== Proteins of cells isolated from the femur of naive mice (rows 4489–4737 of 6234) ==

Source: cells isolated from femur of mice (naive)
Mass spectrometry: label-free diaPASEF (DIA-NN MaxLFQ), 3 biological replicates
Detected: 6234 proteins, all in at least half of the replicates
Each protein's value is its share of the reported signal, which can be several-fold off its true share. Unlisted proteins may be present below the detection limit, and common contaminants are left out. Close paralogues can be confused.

4489. Kif20a Kinesin-like protein KIF20A [P97329]: 21 ppm
4490. Snf8 Vacuolar-sorting protein SNF8 [Q9CZ28]: 21 ppm
4491. Htt Huntingtin [P42859]: 21 ppm
4492. Papss2 Bifunctional 3'-phosphoadenosine 5'-phosphosulfate synthase 2 [O88428]: 21 ppm
4493. Ttc27 Tetratricopeptide repeat protein 27 [Q8CD92]: 21 ppm
4494. Rasa4 Ras GTPase-activating protein 4 [Q6PFQ7]: 21 ppm
4495. Timp3 Metalloproteinase inhibitor 3 [P39876]: 21 ppm
4496. Acad10 Acyl-CoA dehydrogenase family member 10 [Q8K370]: 21 ppm
4497. Ate1 Arginyl-tRNA--protein transferase 1 [Q9Z2A5]: 21 ppm
4498. Setd2 Histone-lysine N-methyltransferase SETD2 [E9Q5F9]: 21 ppm
4499. Cenpi Centromere protein I [Q8K1K4]: 21 ppm
4500. Vps45 Vacuolar protein sorting-associated protein 45 [P97390]: 21 ppm
4501. Pdk1 [Pyruvate dehydrogenase (acetyl-transferring)] kinase isozyme 1, mitochondrial [Q8BFP9]: 21 ppm
4502. Poc5 Centrosomal protein POC5 [Q9DBS8]: 21 ppm
4503. Lmtk3 Serine/threonine-protein kinase LMTK3 [Q5XJV6]: 21 ppm
4504. Hsd17b8 (3R)-3-hydroxyacyl-CoA dehydrogenase [P50171]: 21 ppm
4505. Gdf10 Growth/differentiation factor 10 [P97737]: 21 ppm
4506. Mrrf Ribosome-recycling factor, mitochondrial [Q9D6S7]: 21 ppm
4507. Pls3 Plastin-3 [Q99K51]: 21 ppm
4508. Tamm41 Phosphatidate cytidylyltransferase, mitochondrial [Q3TUH1]: 21 ppm
4509. Smad2/Smad3 Mothers against decapentaplegic homolog 2 [Q62432]: 21 ppm
4510. Slc25a31 ADP/ATP translocase 4 [Q3V132]: 20 ppm
4511. Brox BRO1 domain-containing protein BROX [Q8K2Q7]: 20 ppm
4512. Znrf2 E3 ubiquitin-protein ligase ZNRF2 [Q71FD5]: 20 ppm
4513. Supv3l1 ATP-dependent RNA helicase SUPV3L1, mitochondrial [Q80YD1]: 20 ppm
4514. Dzip1 Cilium assembly protein DZIP1 [Q8BMD2]: 20 ppm
4515. Phf10 PHD finger protein 10 [Q9D8M7]: 20 ppm
4516. Erg Transcriptional regulator ERG [P81270]: 20 ppm
4517. Cep76 Centrosomal protein of 76 kDa [Q0VEJ0]: 20 ppm
4518. Anapc1 Anaphase-promoting complex subunit 1 [P53995]: 20 ppm
4519. Ncoa3 Nuclear receptor coactivator 3 [O09000]: 20 ppm
4520. Las1l Ribosomal biogenesis protein LAS1L [A2BE28]: 20 ppm
4521. Ero1b ERO1-like protein beta [Q8R2E9]: 20 ppm
4522. Rdh12 Retinol dehydrogenase 12 [Q8BYK4]: 20 ppm
4523. Tinagl1 Tubulointerstitial nephritis antigen-like [Q99JR5]: 20 ppm
4524. Inpp4b Type II inositol 3,4-bisphosphate 4-phosphatase [Q6P1Y8]: 20 ppm
4525. Tmed3 Transmembrane emp24 domain-containing protein 3 [Q78IS1]: 20 ppm
4526. Sec24b Sec24-related gene family, member B (S. cerevisiae) [Q80ZX0]: 20 ppm
4527. Chd7 Chromodomain-helicase-DNA-binding protein 7 [A2AJK6]: 20 ppm
4528. Plk1 Serine/threonine-protein kinase PLK1 [Q07832]: 20 ppm
4529. Mme Neprilysin [Q61391]: 20 ppm
4530. Pten Phosphatidylinositol 3,4,5-trisphosphate 3-phosphatase and dual-specificity protein phosphatase PTEN [O08586]: 20 ppm
4531. Dgcr8 Microprocessor complex subunit DGCR8 [Q9EQM6]: 20 ppm
4532. Snx4 Sorting nexin-4 [Q91YJ2]: 20 ppm
4533. Irf8 Interferon regulatory factor 8 [P23611]: 20 ppm
4534. Nol9 Polynucleotide 5'-hydroxyl-kinase NOL9 [Q3TZX8]: 20 ppm
4535. Mrpl4 Large ribosomal subunit protein uL4m [Q9DCU6]: 20 ppm
4536. Gxylt1 Glucoside xylosyltransferase 1 [Q3UHH8]: 20 ppm
4537. Brd8 Bromodomain-containing protein 8 [Q8R3B7]: 20 ppm
4538. Scamp1 Secretory carrier-associated membrane protein 1 [Q8K021]: 20 ppm
4539. Bpnt2 Golgi-resident adenosine 3',5'-bisphosphate 3'-phosphatase [Q80V26]: 20 ppm
4540. Slc2a1 Solute carrier family 2, facilitated glucose transporter member 1 [P17809]: 20 ppm
4541. Gm14151 Predicted gene 14147 [A2AQX6]: 20 ppm
4542. Mrps15 Small ribosomal subunit protein uS15m [Q9DC71]: 20 ppm
4543. Rbl1 Retinoblastoma-like protein 1 [Q64701]: 20 ppm
4544. Chd8 Chromodomain-helicase-DNA-binding protein 8 [Q09XV5]: 20 ppm
4545. Wdcp WD repeat and coiled-coil-containing protein [Q6NV72]: 20 ppm
4546. Slc4a10 Sodium-driven chloride bicarbonate exchanger [Q5DTL9]: 20 ppm
4547. Tmbim6 Bax inhibitor 1 [Q9D2C7]: 20 ppm
4548. Sfr1 Swi5-dependent recombination DNA repair protein 1 homolog [Q8BP27]: 20 ppm
4549. Utp15 U3 small nucleolar RNA-associated protein 15 homolog [Q8C7V3]: 20 ppm
4550. Wwp2 NEDD4-like E3 ubiquitin-protein ligase WWP2 [Q9DBH0]: 20 ppm
4551. Dyrk1a Dual specificity tyrosine-phosphorylation-regulated kinase 1A [Q61214]: 20 ppm
4552. Ifi211 Interferon-activable protein 211 [P0DOV1]: 20 ppm
4553. Ctnna1 Catenin alpha-1 [P26231]: 20 ppm
4554. Nvl Nuclear valosin-containing protein-like [Q9DBY8]: 20 ppm
4555. Abraxas2 BRISC complex subunit Abraxas 2 [Q3TCJ1]: 20 ppm
4556. Ufl1 E3 UFM1-protein ligase 1 [Q8CCJ3]: 20 ppm
4557. Srcap Snf2-related CREBBP activator protein [A0A087WQ44]: 20 ppm
4558. Smarca2 SWI/SNF-related matrix-associated actin-dependent regulator of chromatin subfamily A member 2 [Q6DIC0]: 20 ppm
4559. Scyl2 SCY1-like protein 2 [Q8CFE4]: 20 ppm
4560. Btk Tyrosine-protein kinase BTK [P35991]: 20 ppm
4561. Tars2 Threonine--tRNA ligase, mitochondrial [Q3UQ84]: 20 ppm
4562. Ap1g2 AP-1 complex subunit gamma-like 2 [O88512]: 20 ppm
4563. Nalcn Sodium leak channel NALCN [Q8BXR5]: 20 ppm
4564. Abhd10 Palmitoyl-protein thioesterase ABHD10, mitochondrial [Q6PE15]: 20 ppm
4565. Rbm34 RNA-binding protein 34 [Q8C5L7]: 20 ppm
4566. Gpcpd1 Glycerophosphocholine phosphodiesterase GPCPD1 [Q8C0L9]: 20 ppm
4567. Isoc2a Isochorismatase domain-containing protein 2A [P85094]: 20 ppm
4568. Ciao3 Cytosolic iron-sulfur assembly component 3 [Q7TMW6]: 20 ppm
4569. Gne Bifunctional UDP-N-acetylglucosamine 2-epimerase/N-acetylmannosamine kinase [Q91WG8]: 20 ppm
4570. Hmga1 High mobility group protein HMG-I/HMG-Y [P17095]: 20 ppm
4571. Foxp1 Forkhead box protein P1 [P58462]: 20 ppm
4572. Golga7 Golgin subfamily A member 7 [Q91W53]: 20 ppm
4573. Bin3 Bridging integrator 3 [Q9JI08]: 20 ppm
4574. Appl2 DCC-interacting protein 13-beta [Q8K3G9]: 20 ppm
4575. Hvcn1 Voltage-gated hydrogen channel 1 [Q3U2S8]: 20 ppm
4576. Osbpl11 Oxysterol-binding protein-related protein 11 [Q8CI95]: 20 ppm
4577. Med30 Mediator of RNA polymerase II transcription subunit 30 [Q9CQI9]: 20 ppm
4578. Snx30 Sorting nexin-30 [Q8CE50]: 20 ppm
4579. Tnip1 TNFAIP3-interacting protein 1 [Q9WUU8]: 20 ppm
4580. Tprkb EKC/KEOPS complex subunit Tprkb [Q8QZZ7]: 20 ppm
4581. Nsmce2 E3 SUMO-protein ligase NSE2 [Q91VT1]: 20 ppm
4582. C2cd5 C2 domain-containing protein 5 [Q7TPS5]: 20 ppm
4583. Ikzf3 Zinc finger protein Aiolos [O08900]: 20 ppm
4584. Chd2 Chromodomain-helicase-DNA-binding protein 2 [E9PZM4]: 20 ppm
4585. Nup35 Nucleoporin NUP35 [Q8R4R6]: 20 ppm
4586. Ints5 Integrator complex subunit 5 [Q8CHT3]: 20 ppm
4587. Prpf38a Pre-mRNA-splicing factor 38A [Q4FK66]: 20 ppm
4588. Mthfd2 Bifunctional methylenetetrahydrofolate dehydrogenase/cyclohydrolase, mitochondrial [P18155]: 20 ppm
4589. Nol11 Nucleolar protein 11 [Q8BJW5]: 20 ppm
4590. Noc2l Nucleolar complex protein 2 homolog [Q9WV70]: 20 ppm
4591. Vps13a Intermembrane lipid transfer protein VPS13A [Q5H8C4]: 20 ppm
4592. Pcm1 Pericentriolar material 1 protein [Q9R0L6]: 20 ppm
4593. Dok2 Docking protein 2 [O70469]: 20 ppm
4594. Bet1 BET1 homolog [O35623]: 20 ppm
4595. Aaas Aladin [P58742]: 20 ppm
4596. Uprt Uracil phosphoribosyltransferase homolog [B1AVZ0]: 19 ppm
4597. Tmed1 Transmembrane emp24 domain-containing protein 1 [Q3V009]: 19 ppm
4598. Get4 Golgi to ER traffic protein 4 homolog [Q9D1H7]: 19 ppm
4599. Lpcat4 Lysophospholipid acyltransferase LPCAT4 [Q6NVG1]: 19 ppm
4600. Nemf Ribosome quality control complex subunit NEMF [Q8CCP0]: 19 ppm
4601. Ica1l Islet cell autoantigen 1-like protein [Q3TY65]: 19 ppm
4602. Pold2 DNA polymerase delta subunit 2 [O35654]: 19 ppm
4603. Tkfc Triokinase/FMN cyclase [Q8VC30]: 19 ppm
4604. Rragc Ras-related GTP-binding protein C [Q99K70]: 19 ppm
4605. Cutc Copper homeostasis protein cutC homolog [Q9D8X1]: 19 ppm
4606. Q8C5K5 Uncharacterized protein CXorf38 homolog: 19 ppm
4607. Cant1 Soluble calcium-activated nucleotidase 1 [Q8VCF1]: 19 ppm
4608. Cryz Quinone oxidoreductase [P47199]: 19 ppm
4609. Mideas Mitotic deacetylase-associated SANT domain protein [E9Q2I4]: 19 ppm
4610. Atg9a Autophagy-related protein 9A [Q68FE2]: 19 ppm
4611. Tor1a Torsin-1A [Q9ER39]: 19 ppm
4612. Wac WW domain-containing adapter protein with coiled-coil [Q924H7]: 19 ppm
4613. Camk1 Calcium/calmodulin-dependent protein kinase type 1 [Q91YS8]: 19 ppm
4614. Ndufaf4 NADH dehydrogenase [ubiquinone] 1 alpha subcomplex assembly factor 4 [Q9D1H6]: 19 ppm
4615. Sema4b Semaphorin-4B [Q62179]: 19 ppm
4616. Cntn1 Contactin-1 [P12960]: 19 ppm
4617. Bag5 BAG family molecular chaperone regulator 5 [Q8CI32]: 19 ppm
4618. Plxnc1 Plexin-C1 [Q9QZC2]: 19 ppm
4619. Dixdc1 Dixin [Q80Y83]: 19 ppm
4620. Trip4 Activating signal cointegrator 1 [Q9QXN3]: 19 ppm
4621. Heatr5a HEAT repeat-containing protein 5A [Q5PRF0]: 19 ppm
4622. Adhfe1 Hydroxyacid-oxoacid transhydrogenase, mitochondrial [Q8R0N6]: 19 ppm
4623. Stim2 Stromal interaction molecule 2 [P83093]: 19 ppm
4624. Sirt1 NAD-dependent protein deacetylase sirtuin-1 [Q923E4]: 19 ppm
4625. Clybl Citramalyl-CoA lyase, mitochondrial [Q8R4N0]: 19 ppm
4626. Pomp Proteasome maturation protein [Q9CQT5]: 19 ppm
4627. Atp6v1b1 V-type proton ATPase subunit B, kidney isoform [Q91YH6]: 19 ppm
4628. Ppfia1 Ppfia1 protein [B2RXQ2]: 19 ppm
4629. Lgmn Legumain [O89017]: 19 ppm
4630. Vps33a Vacuolar protein sorting-associated protein 33A [Q9D2N9]: 19 ppm
4631. Echdc2 Enoyl-CoA hydratase domain-containing protein 2, mitochondrial [Q3TLP5]: 19 ppm
4632. Cdh11 Cadherin-11 [P55288]: 19 ppm
4633. Klf13 Krueppel-like factor 13 [Q9JJZ6]: 19 ppm
4634. Lpxn Leupaxin [Q99N69]: 19 ppm
4635. Cactin Splicing factor Cactin [Q9CS00]: 19 ppm
4636. Phospho1 Phosphoethanolamine/phosphocholine phosphatase [Q8R2H9]: 19 ppm
4637. Mon2 Protein MON2 homolog [Q80TL7]: 19 ppm
4638. Nbas Neuroblastoma-amplified sequence [E9Q411]: 19 ppm
4639. Tbrg4 FAST kinase domain-containing protein 4 [Q91YM4]: 19 ppm
4640. Cep192 Centrosomal protein 192 [E9Q4Y4]: 19 ppm
4641. Nelfcd Negative elongation factor D [Q922L6]: 19 ppm
4642. Fbxo7 F-box only protein 7 [Q3U7U3]: 19 ppm
4643. Bmp2k BMP-2-inducible protein kinase [Q91Z96]: 19 ppm
4644. Dpp8 Dipeptidyl peptidase 8 [Q80YA7]: 19 ppm
4645. Znf830 Zinc finger protein 830 [Q8R1N0]: 19 ppm
4646. Uimc1 BRCA1-A complex subunit RAP80 [Q5U5Q9]: 19 ppm
4647. Slc39a7 Zinc transporter SLC39A7 [Q31125]: 19 ppm
4648. Tbl1x F-box-like/WD repeat-containing protein TBL1X [Q9QXE7]: 19 ppm
4649. Gpatch8 G patch domain-containing protein 8 [A2A6A1]: 19 ppm
4650. Klc4 Kinesin light chain 4 [Q9DBS5]: 19 ppm
4651. Ldb3 LIM domain-binding protein 3 [Q9JKS4]: 19 ppm
4652. Clstn1 Calsyntenin-1 [Q9EPL2]: 19 ppm
4653. Jrk Jerky protein [Q60976]: 19 ppm
4654. Heatr5b HEAT repeat-containing protein 5B [Q8C547]: 19 ppm
4655. Aplf Aprataxin and PNK-like factor [Q9D842]: 19 ppm
4656. Ube4b Ubiquitin conjugation factor E4 B [Q9ES00]: 19 ppm
4657. Chaf1b Chromatin assembly factor 1 subunit B [Q9D0N7]: 19 ppm
4658. Prrc2a Protein PRRC2A [Q7TSC1]: 19 ppm
4659. Mef2d Myocyte-specific enhancer factor 2D [Q63943]: 19 ppm
4660. Atg2b Autophagy-related protein 2 homolog B [Q80XK6]: 19 ppm
4661. Ccdc88c Protein Daple [Q6VGS5]: 19 ppm
4662. Gnl2 Nucleolar GTP-binding protein 2 [Q99LH1]: 19 ppm
4663. Cbr4 3-oxoacyl-[acyl-carrier-protein] reductase [Q91VT4]: 19 ppm
4664. Natd1 Protein NATD1 [Q9DBW3]: 19 ppm
4665. Q9DAY5 UPF0669 protein C6orf120 homolog: 19 ppm
4666. Gch1 GTP cyclohydrolase 1 [Q05915]: 19 ppm
4667. Nudt2 Bis(5'-nucleosyl)-tetraphosphatase [asymmetrical] [P56380]: 19 ppm
4668. Mzt1 Mitotic-spindle organizing protein 1 [Q8BUR9]: 19 ppm
4669. Vps53 Vacuolar protein sorting-associated protein 53 homolog [Q8CCB4]: 19 ppm
4670. Arg2 Arginase-2, mitochondrial [O08691]: 19 ppm
4671. Hax1 HCLS1-associated protein X-1 [O35387]: 19 ppm
4672. Nol8 Nucleolar protein 8 [Q3UHX0]: 19 ppm
4673. Tmem179b Transmembrane protein 179B [Q9CY24]: 19 ppm
4674. Znf516 Zinc finger protein 516 [Q7TSH3]: 19 ppm
4675. Rps6ka2 Ribosomal protein S6 kinase alpha-2 [Q9WUT3]: 19 ppm
4676. Cntrl Centriolin [A2AL36]: 19 ppm
4677. Prune1 Exopolyphosphatase PRUNE1 [Q8BIW1]: 19 ppm
4678. Ddx47 Probable ATP-dependent RNA helicase DDX47 [Q9CWX9]: 19 ppm
4679. Rras Ras-related protein R-Ras [P10833]: 19 ppm
4680. Slc15a4 Solute carrier family 15 member 4 [Q91W98]: 19 ppm
4681. Gpr84 G-protein coupled receptor 84 [Q8CIM5]: 19 ppm
4682. Eif2b3 Eukaryotic translation initiation factor 2B, subunit 3 [B1AUN2]: 19 ppm
4683. Spryd4 SPRY domain-containing protein 4 [Q91WK1]: 19 ppm
4684. Dmap1 DNA methyltransferase 1-associated protein 1 [Q9JI44]: 19 ppm
4685. Hectd3 E3 ubiquitin-protein ligase HECTD3 [Q3U487]: 19 ppm
4686. Rnf10 E3 ubiquitin-protein ligase RNF10 [Q3UIW5]: 19 ppm
4687. Jpt1 Jupiter microtubule associated homolog 1 [P97825]: 19 ppm
4688. Cmc4 Cx9C motif-containing protein 4 [Q61908]: 19 ppm
4689. Gps2 G protein pathway suppressor 2 [Q921N8]: 19 ppm
4690. 9930111J21Rik1 RIKEN cDNA 9930111J21 gene 1 [Q5SVP0]: 19 ppm
4691. Psmg3 Proteasome assembly chaperone 3 [Q9CZH3]: 19 ppm
4692. Adgre4 Adhesion G protein-coupled receptor E4 [Q91ZE5]: 19 ppm
4693. Arf4 ADP-ribosylation factor 4 [P61750]: 19 ppm
4694. Thoc5 THO complex subunit 5 homolog [Q8BKT7]: 19 ppm
4695. Mast3 Microtubule-associated serine/threonine-protein kinase 3 [Q3U214]: 19 ppm
4696. Spc24 Kinetochore protein Spc24 [Q9D083]: 19 ppm
4697. Fmo1 Flavin-containing monooxygenase 1 [P50285]: 19 ppm
4698. Cd79a B-cell antigen receptor complex-associated protein alpha chain [P11911]: 19 ppm
4699. Stau1 Double-stranded RNA-binding protein Staufen homolog 1 [Q9Z108]: 19 ppm
4700. Psen1 Presenilin-1 [P49769]: 19 ppm
4701. Crot Peroxisomal carnitine O-octanoyltransferase [Q9DC50]: 19 ppm
4702. Prkar2a cAMP-dependent protein kinase type II-alpha regulatory subunit [P12367]: 19 ppm
4703. Inhca Inhibitor of carbonic anhydrase [Q9DBD0]: 19 ppm
4704. Timm21 Mitochondrial import inner membrane translocase subunit Tim21 [Q8CCM6]: 19 ppm
4705. Rap2a Ras-related protein Rap-2a [Q80ZJ1]: 19 ppm
4706. Xpot Exportin-T [Q9CRT8]: 19 ppm
4707. Tiam1 Rho guanine nucleotide exchange factor TIAM1 [Q60610]: 19 ppm
4708. Tmcc1 Transmembrane and coiled-coil domains protein 1 [Q69ZZ6]: 19 ppm
4709. Mrps5 Small ribosomal subunit protein uS5m [Q99N87]: 19 ppm
4710. Ell RNA polymerase II elongation factor ELL [O08856]: 19 ppm
4711. Sirt7 NAD-dependent protein deacetylase sirtuin-7 [Q8BKJ9]: 18 ppm
4712. Ccdc186 Coiled-coil domain-containing protein 186 [Q8C9S4]: 18 ppm
4713. Hirip3 HIRA-interacting protein 3 [Q8BLH7]: 18 ppm
4714. Tnpo2 Transportin-2 [Q99LG2]: 18 ppm
4715. Snx17 Sorting nexin-17 [Q8BVL3]: 18 ppm
4716. Cdca5 Sororin [Q9CPY3]: 18 ppm
4717. Pgghg Protein-glucosylgalactosylhydroxylysine glucosidase [Q8BP56]: 18 ppm
4718. Irf9 Interferon regulatory factor 9 [Q61179]: 18 ppm
4719. Arap3 Arf-GAP with Rho-GAP domain, ANK repeat and PH domain-containing protein 3 [Q8R5G7]: 18 ppm
4720. Cul2 Cullin-2 [Q9D4H8]: 18 ppm
4721. Taf7 Transcription initiation factor TFIID subunit 7 [Q9R1C0]: 18 ppm
4722. Tspan8 Tetraspanin-8 [Q8R3G9]: 18 ppm
4723. Dennd4c DENN domain-containing protein 4C [A6H8H2]: 18 ppm
4724. Mzb1 Marginal zone B- and B1-cell-specific protein [Q9D8I1]: 18 ppm
4725. Irf2bpl Probable E3 ubiquitin-protein ligase IRF2BPL [Q8K3X4]: 18 ppm
4726. Hace1 E3 ubiquitin-protein ligase HACE1 [Q3U0D9]: 18 ppm
4727. Commd1 COMM domain-containing protein 1 [Q8K4M5]: 18 ppm
4728. Nfatc3 Nuclear factor of activated T-cells, cytoplasmic 3 [P97305]: 18 ppm
4729. Ube2v2 Ubiquitin-conjugating enzyme E2 variant 2 [Q9D2M8]: 18 ppm
4730. Stam2 Signal transducing adapter molecule 2 [O88811]: 18 ppm
4731. Cdc45 Cell division control protein 45 homolog [Q9Z1X9]: 18 ppm
4732. Ccdc134 Coiled-coil domain-containing protein 134 [Q8C7V8]: 18 ppm
4733. Akt2 RAC-beta serine/threonine-protein kinase [Q60823]: 18 ppm
4734. Acss2 Acetyl-coenzyme A synthetase, cytoplasmic [Q9QXG4]: 18 ppm
4735. Rgs18 Regulator of G-protein signaling 18 [Q99PG4]: 18 ppm
4736. Eif2s3y Eukaryotic translation initiation factor 2 subunit 3, Y-linked [Q9Z0N2]: 18 ppm
4737. Shc1 SHC-transforming protein 1 [P98083]: 18 ppm